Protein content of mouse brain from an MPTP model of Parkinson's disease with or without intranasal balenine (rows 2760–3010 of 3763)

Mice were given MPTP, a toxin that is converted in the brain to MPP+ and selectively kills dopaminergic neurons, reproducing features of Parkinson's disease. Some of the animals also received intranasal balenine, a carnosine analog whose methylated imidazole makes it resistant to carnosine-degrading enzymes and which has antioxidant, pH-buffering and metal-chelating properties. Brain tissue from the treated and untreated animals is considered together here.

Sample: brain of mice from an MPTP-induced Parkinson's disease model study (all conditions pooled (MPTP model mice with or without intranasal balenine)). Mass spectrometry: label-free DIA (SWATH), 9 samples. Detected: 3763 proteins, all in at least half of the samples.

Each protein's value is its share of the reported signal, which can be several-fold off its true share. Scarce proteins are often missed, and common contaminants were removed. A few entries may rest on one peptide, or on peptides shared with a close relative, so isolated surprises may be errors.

Anion exchange protein 2 (Slc4a2): 35 ppm, seen in 8 of 9
Glutamyl-tRNA(Gln) amidotransferase subunit C, mitochondrial (Gatc): 35 ppm
Integrin-linked kinase-associated serine/threonine phosphatase 2C (Ilkap): 35 ppm
OTU domain-containing protein 7A (Otud7a): 35 ppm
WD repeat-containing protein 26 (Wdr26): 35 ppm
Branched-chain-amino-acid aminotransferase, mitochondrial (Bcat2): 35 ppm
Metastasis-associated protein MTA2 (Mta2): 35 ppm
F-box/LRR-repeat protein 15 (Fbxl15): 35 ppm
ATP-binding cassette sub-family F member 3 (Abcf3): 35 ppm
Translin (Tsn): 34 ppm
SHC-transforming protein 3 (Shc3): 34 ppm
Mitochondrial import receptor subunit TOM40 homolog (Tomm40): 34 ppm, seen in 8 of 9
Gamma-glutamylaminecyclotransferase (Ggact): 34 ppm
MICOS complex subunit Mic10 (Micos10): 34 ppm, seen in 7 of 9
Synaptopodin (Synpo): 34 ppm
Apoptosis-stimulating of p53 protein 1 (Ppp1r13b): 34 ppm
Glutamine--tRNA ligase (Qars1): 34 ppm
Junction-mediating and -regulatory protein (Jmy): 34 ppm, seen in 8 of 9
Protein deacetylase HDAC6 (Hdac6): 34 ppm
Vacuolar protein sorting-associated protein 45 (Vps45): 34 ppm
NEDD8-conjugating enzyme UBE2F (Ube2f): 34 ppm
Autotaxin (Enpp2): 34 ppm
Proton-coupled zinc antiporter SLC30A9, mitochondrial (Slc30a9): 34 ppm, seen in 7 of 9
Receptor-type tyrosine-protein phosphatase T (Ptprt): 34 ppm
Damage-control phosphatase ARMT1 (Armt1): 34 ppm, seen in 8 of 9
Selenoprotein M (Selenom): 34 ppm
GDP-mannose 4,6 dehydratase (Gmds): 34 ppm
Filamin-A (Flna): 34 ppm
DCN1-like protein 1 (Dcun1d1): 34 ppm
Importin subunit alpha-7 (Kpna6): 34 ppm
Protein FAM171B (Fam171b): 34 ppm
Tudor and KH domain-containing protein (Tdrkh): 34 ppm
E3 ubiquitin-protein ligase CBL (Cbl): 34 ppm
Prelamin-A/C (Lmna): 34 ppm
Transforming acidic coiled-coil-containing protein 2 (Tacc2): 34 ppm
CD82 antigen (Cd82): 34 ppm
von Willebrand factor A domain-containing protein 8 (Vwa8): 34 ppm
Aminoacyl tRNA synthase complex-interacting multifunctional protein 2 (Aimp2): 34 ppm
Survival of motor neuron-related-splicing factor 30 (Smndc1): 34 ppm, seen in 8 of 9
DCC-interacting protein 13-beta (Appl2): 34 ppm, seen in 8 of 9
Large ribosomal subunit protein uL2m (Mrpl2): 34 ppm, seen in 8 of 9
DNA fragmentation factor subunit alpha (Dffa): 34 ppm
Suppressor of IKBKE 1 (Sike1): 34 ppm
Coiled-coil domain-containing protein 97 (Ccdc97): 34 ppm
Histone deacetylase 5 (Hdac5): 34 ppm
Baculoviral IAP repeat-containing protein 1e (Naip5): 33 ppm, seen in 8 of 9
DNA-directed RNA polymerases I, II, and III subunit RPABC1 (Polr2e): 33 ppm
Signal recognition particle subunit SRP54 (Srp54): 33 ppm
Glycerophosphocholine phosphodiesterase GPCPD1 (Gpcpd1): 33 ppm
Echinoderm microtubule-associated protein-like 1 (Eml1): 33 ppm
Uridine-cytidine kinase 1 (Uck1/Uck2): 33 ppm
Bcl-2-like protein 1 (Bcl2l1): 33 ppm
Eukaryotic translation initiation factor 3 subunit H (Eif3h): 33 ppm
BAG family molecular chaperone regulator 4 (Bag4): 33 ppm, seen in 8 of 9
Elongator complex protein 5 (Elp5): 33 ppm, seen in 8 of 9
Ras-related protein Rab-12 (Rab12): 33 ppm
Diacylglycerol kinase beta (Dgkb): 33 ppm
Myosin regulatory light polypeptide 9 (Myl9): 33 ppm
O-phosphoseryl-tRNA(Sec) selenium transferase (Sepsecs): 33 ppm
RNA 3'-terminal phosphate cyclase (RtcA): 33 ppm
Large ribosomal subunit protein uL1m (Mrpl1): 33 ppm
Protein FAM162A (Fam162a): 33 ppm
E3 ubiquitin-protein ligase ARIH1 (Arih1): 33 ppm
Arf-GAP with coiled-coil, ANK repeat and PH domain-containing protein 2 (Acap2): 33 ppm, seen in 8 of 9
Amyloid-beta A4 precursor protein-binding family A member 2 (Apba2): 33 ppm
Spermatogenesis-associated protein 2-like protein (Spata2l): 33 ppm
Rho GTPase-activating protein 32 (Arhgap32): 33 ppm
Pumilio homolog 2 (Pum2/Pum1): 33 ppm
Fucose mutarotase (Fuom): 33 ppm
ATP-dependent RNA helicase SUPV3L1, mitochondrial (Supv3l1): 33 ppm, seen in 8 of 9
Phosphatidylinositol-glycan-specific phospholipase D (Gpld1): 33 ppm
Alpha-N-acetylgalactosaminidase (Naga): 33 ppm
F-box/LRR-repeat protein 16 (Fbxl16): 33 ppm
Protein kinase C-binding protein NELL2 (Nell2): 33 ppm
GRB2-associated-binding protein 1 (Gab1): 33 ppm
Large ribosomal subunit protein mL40 (Mrpl40): 33 ppm
ER membrane protein complex subunit 8 (Emc8): 33 ppm
Zinc finger CCCH domain-containing protein 15 (Zc3h15): 33 ppm
2-amino-3-ketobutyrate coenzyme A ligase, mitochondrial (Gcat): 33 ppm
Homeobox protein Meis1 (Meis1/Meis3/Meis2): 33 ppm
Ragulator complex protein LAMTOR1 (Lamtor1): 33 ppm
Tectonin beta-propeller repeat-containing protein 1 (Tecpr1): 33 ppm
Arginine--tRNA ligase, cytoplasmic (Rars1): 33 ppm
Protein cereblon (Crbn): 33 ppm
GRB10-interacting GYF protein 1 (Gigyf1): 33 ppm
Synapse-associated protein 1 (Syap1): 33 ppm
SH3 and multiple ankyrin repeat domains protein 1 (Shank1): 32 ppm
Protein OS-9 (Os9): 32 ppm
Ankyrin-1 (Ank1): 32 ppm
Protein Aster-B (Gramd1b): 32 ppm, seen in 8 of 9
SLIT-ROBO Rho GTPase-activating protein 3 (Srgap3): 32 ppm
Cullin-3 (Cul3): 32 ppm
COP9 signalosome complex subunit 7b (Cops7b): 32 ppm
Coiled-coil domain-containing protein 9 (Ccdc9): 32 ppm
BRCA1-associated protein (Brap): 32 ppm
Dual specificity mitogen-activated protein kinase kinase 6 (Map2k6): 32 ppm
Lysophospholipase-like protein 1 (Lyplal1): 32 ppm
NADH-ubiquinone oxidoreductase chain 1 (Mtnd1): 32 ppm, seen in 8 of 9
ATP-binding cassette sub-family E member 1 (Abce1): 32 ppm
Protein phosphatase 1 regulatory subunit 14B (Ppp1r14b): 32 ppm, seen in 8 of 9
Casein kinase II subunit alpha' (Csnk2a2): 32 ppm
Mitochondrial import inner membrane translocase subunit Tim29 (Timm29): 32 ppm
FAS-associated factor 1 (Faf1): 32 ppm
Splicing factor 3A subunit 2 (Sf3a2): 32 ppm, seen in 8 of 9
Ubiquitin carboxyl-terminal hydrolase 47 (Usp47): 32 ppm
Inositol-tetrakisphosphate 1-kinase (Itpk1): 32 ppm
Rab GTPase-binding effector protein 2 (Rabep2): 32 ppm, seen in 8 of 9
Quinone oxidoreductase-like protein 2 (Cryzl2): 32 ppm
Guanine nucleotide-binding protein G(T) subunit gamma-T1 (Gngt1/Gng11): 32 ppm, seen in 8 of 9
Nitric oxide synthase 1 (Nos1): 32 ppm
Galactose mutarotase (Galm): 32 ppm
Phosphatidylinositol 3,4,5-trisphosphate 3-phosphatase and dual-specificity protein phosphatase PTEN (Pten): 32 ppm, seen in 7 of 9
Phospholipid-transporting ATPase IA (Atp8a1): 32 ppm
Alpha-1,3/1,6-mannosyltransferase ALG2 (Alg2): 32 ppm
NADH-ubiquinone oxidoreductase chain 3 (mt-Nd3): 32 ppm
Cytoplasmic dynein 2 intermediate chain 2 (Dync2i2): 32 ppm
Phosducin-like protein 3 (Pdcl3): 32 ppm
Translation initiation factor eIF2B subunit delta (Eif2b4): 32 ppm, seen in 7 of 9
WD repeat-containing protein 54 (Wdr54): 32 ppm
PDZ and LIM domain protein 5 (Pdlim5): 32 ppm
Phosphopentomutase (Pgm2): 32 ppm
Golgi apparatus protein 1 (Glg1): 32 ppm
Mitochondrial carrier homolog 2 (Mtch2): 32 ppm
Transport and Golgi organization 2 homolog (Tango2): 31 ppm, seen in 8 of 9
Splicing factor 3B subunit 5 (Sf3b5): 31 ppm
Serine/threonine-protein phosphatase 6 regulatory subunit 1 (Ppp6r1): 31 ppm
Rho GTPase-activating protein 21 (Arhgap21): 31 ppm
WASH complex subunit 3 (Washc3): 31 ppm
Engulfment and cell motility protein 1 (Elmo1): 31 ppm
Sodium- and chloride-dependent glycine transporter 1 (Slc6a9): 31 ppm, seen in 7 of 9
Protein disulfide isomerase Creld2 (Creld2): 31 ppm
Phosphofurin acidic cluster sorting protein 2 (Pacs2): 31 ppm
Cholecystokinin (Cck): 31 ppm, seen in 7 of 9
EPM2A-interacting protein 1 (Epm2aip1): 31 ppm
Tyrosine-protein kinase CSK (Csk): 31 ppm, seen in 8 of 9
Heat shock 70 kDa protein 1-like (Hspa1l): 31 ppm
Proteasome activator complex subunit 3 (Psme3): 31 ppm
Zinc finger CCCH domain-containing protein 4 (Zc3h4): 31 ppm
Inositol polyphosphate 5-phosphatase OCRL (Ocrl): 31 ppm
Regulator of G-protein signaling 7-binding protein (Rgs7bp): 31 ppm
AMP deaminase 3 (Ampd3): 31 ppm
G protein-coupled receptor kinase 3 (Grk3/Grk2): 31 ppm
Eukaryotic translation initiation factor 5A-2 (Eif5a2): 31 ppm
Integral membrane protein 2C (Itm2c): 31 ppm
Eukaryotic translation initiation factor 2A (Eif2a): 31 ppm, seen in 8 of 9
Nuclear inhibitor of protein phosphatase 1 (Ppp1r8): 31 ppm
Trafficking protein particle complex subunit 5 (Trappc5): 31 ppm, seen in 8 of 9
Vacuolar protein sorting-associated protein 4B (Vps4b): 31 ppm
Protein unc-13 homolog A (Unc13a): 31 ppm
HBS1-like protein (Hbs1l): 31 ppm
Myocyte-specific enhancer factor 2A (Mef2a/Mef2c): 31 ppm
Small nuclear ribonucleoprotein E (Snrpe): 31 ppm
Exosome complex component MTR3 (Exosc6): 31 ppm
Superkiller complex protein 8 (Skic8): 31 ppm
MAP/microtubule affinity-regulating kinase 3 (Mark3): 31 ppm
Rab11 family-interacting protein 2 (Rab11fip2): 31 ppm
THUMP domain-containing protein 1 (Thumpd1): 31 ppm
Calcitonin (Calca): 31 ppm
N(4)-(beta-N-acetylglucosaminyl)-L-asparaginase (Aga): 30 ppm
Scaffold protein ILK (Ilk): 30 ppm
Choline transporter-like protein 2 (Slc44a2): 30 ppm
Hemopexin (Hpx): 30 ppm
Protein yippee-like 5 (Ypel5): 30 ppm, seen in 7 of 9
EKC/KEOPS complex subunit GON7 (Gon7): 30 ppm
Cyclic AMP-dependent transcription factor ATF-2 (Atf2): 30 ppm
UPF0690 protein C1orf52 homolog (Q9CWU4): 30 ppm
Serine/threonine-protein kinase STK11 (Stk11): 30 ppm
Cullin-5 (Cul5): 30 ppm
Large ribosomal subunit protein eL37 (Rpl37): 30 ppm, seen in 6 of 9
E3 ubiquitin-protein ligase BRE1A (Rnf20): 30 ppm, seen in 8 of 9
Autophagy-related protein 9A (Atg9a): 30 ppm
Alpha-2-HS-glycoprotein (Ahsg): 30 ppm
Adenylate cyclase type 9 (Adcy9): 30 ppm
Amyloid beta precursor like protein 2 (Aplp2): 30 ppm
Phosphatidylinositol 3-kinase catalytic subunit type 3 (Pik3c3): 30 ppm, seen in 7 of 9
WD repeat domain phosphoinositide-interacting protein 3 (Wdr45b): 30 ppm
V-type proton ATPase subunit S1 (Atp6ap1): 30 ppm
Farnesyl pyrophosphate synthase (Fdps): 30 ppm
Neuron navigator 1 (Nav1): 30 ppm
Actin-binding protein WASF2 (Wasf2): 30 ppm
DDB1- and CUL4-associated factor 8 (Dcaf8): 30 ppm
ATP-dependent RNA helicase DHX15 (Dhx15): 30 ppm
Protein spire homolog 1 (Spire1): 30 ppm
Transmembrane prolyl 4-hydroxylase (P4htm): 30 ppm
Tetratricopeptide repeat protein 7B (Ttc7b): 30 ppm
Large ribosomal subunit protein mL43 (Mrpl43): 30 ppm
Triacylglycerol hydrolase DDHD2 (Ddhd2): 30 ppm
Kv channel-interacting protein 4 (Kcnip4): 30 ppm
Nuclear receptor coactivator 7 (Ncoa7): 30 ppm
Proteasome activator complex subunit 2 (Psme2): 30 ppm
Protein farnesyltransferase/geranylgeranyltransferase type-1 subunit alpha (Fnta): 29 ppm
Vasodilator-stimulated phosphoprotein (Vasp): 29 ppm
Probable E3 ubiquitin-protein ligase IRF2BPL (Irf2bpl): 29 ppm
ERO1-like protein alpha (Ero1a): 29 ppm, seen in 7 of 9
Jupiter microtubule associated homolog 2 (Jpt2): 29 ppm, seen in 8 of 9
Nuclear receptor-binding protein (Nrbp1): 29 ppm
Vacuolar protein sorting-associated protein 33B (Vps33b): 29 ppm, seen in 7 of 9
Protein-lysine N-trimethyltransferase SMYD5 (Smyd5): 29 ppm
Receptor expression-enhancing protein 2 (Reep2): 29 ppm
Holocytochrome c-type synthase (Hccs): 29 ppm
Cellular retinoic acid-binding protein 1 (Crabp1): 29 ppm
Arf-GAP with GTPase, ANK repeat and PH domain-containing protein 1 (Agap1): 29 ppm, seen in 7 of 9
NudC domain-containing protein 1 (Nudcd1): 29 ppm
Mitofusin-2 (Mfn2): 29 ppm
Nardilysin (Nrdc): 29 ppm, seen in 8 of 9
Geranylgeranyl pyrophosphate synthase (Ggps1): 29 ppm, seen in 8 of 9
Coiled-coil domain-containing protein 85A (Ccdc85a): 29 ppm
Secernin-2 (Scrn2): 29 ppm
Sarcolemmal membrane-associated protein (Slmap): 29 ppm
N-acetylgalactosamine-6-sulfatase (Galns): 29 ppm
U8 snoRNA-decapping enzyme (Nudt16): 29 ppm
Small ribosomal subunit protein bS21m (Mrps21): 29 ppm
COMM domain-containing protein 9 (Commd9): 29 ppm
Serine/arginine-rich splicing factor 4 (Srsf4): 29 ppm
Large ribosomal subunit protein uL23m (Mrpl23): 29 ppm
Coiled-coil domain-containing protein 136 (Ccdc136): 29 ppm
Succinate dehydrogenase assembly factor 4, mitochondrial (Sdhaf4): 29 ppm, seen in 8 of 9
Dedicator of cytokinesis protein 1 (Dock1): 29 ppm
N-chimaerin (Chn1): 29 ppm
Syntaxin-binding protein 5-like (Stxbp5l): 29 ppm, seen in 6 of 9
Apolipoprotein A-II (Apoa2): 29 ppm, seen in 8 of 9
C-Jun-amino-terminal kinase-interacting protein 3 (Mapk8ip3): 29 ppm
CCN family member 3 (Ccn3): 29 ppm
Ubiquitin carboxyl-terminal hydrolase 15 (Usp15): 29 ppm
Succinate dehydrogenase cytochrome b560 subunit, mitochondrial (Sdhc): 29 ppm
Lymphocyte antigen 6E (Ly6e): 28 ppm
Translocon-associated protein subunit delta (Ssr4): 28 ppm
Large ribosomal subunit protein mL39 (Mrpl39): 28 ppm
Potassium voltage-gated channel subfamily KQT member 2 (Kcnq2): 28 ppm
Phosphatidylinositol-3-phosphate phosphatase MTMR7 (Mtmr7): 28 ppm
DNA-directed RNA polymerase II subunit RPB9 (Polr2i): 28 ppm
Sodium/calcium exchanger 1 (Slc8a1): 28 ppm
mRNA export factor (Rae1): 28 ppm
Protein FAM117B (Fam117b): 28 ppm, seen in 8 of 9
Serine/threonine-protein phosphatase 2A 55 kDa regulatory subunit B beta isoform (Ppp2r2b): 28 ppm
Interferon-inducible double-stranded RNA-dependent protein kinase activator A (Prkra): 28 ppm
Asparagine synthetase [glutamine-hydrolyzing] (Asns): 28 ppm
Apoptosis inhibitor 5 (Api5): 28 ppm, seen in 7 of 9
Disheveled-associated activator of morphogenesis 1 (Daam1): 28 ppm, seen in 8 of 9
Polyribonucleotide nucleotidyltransferase 1, mitochondrial (Pnpt1): 28 ppm
Bridge-like lipid transfer protein family member 3B (Bltp3b): 28 ppm
Neurexin-3 (Nrxn3): 28 ppm
COMM domain-containing protein 6 (Commd6): 28 ppm, seen in 7 of 9
Receptor expression-enhancing protein 1 (Reep1): 28 ppm
KIF-binding protein (Kifbp): 28 ppm
Protein phosphatase 1 regulatory subunit 29 (Elfn2): 28 ppm
Protein argonaute-1 (Ago1/Ago3/Ago4/…): 28 ppm, seen in 7 of 9
Sulfide:quinone oxidoreductase, mitochondrial (Sqor): 28 ppm
General vesicular transport factor p115 (Uso1): 28 ppm
Lysosomal acid glucosylceramidase (Gba1): 28 ppm
Eukaryotic translation initiation factor 5B (Eif5b): 28 ppm, seen in 8 of 9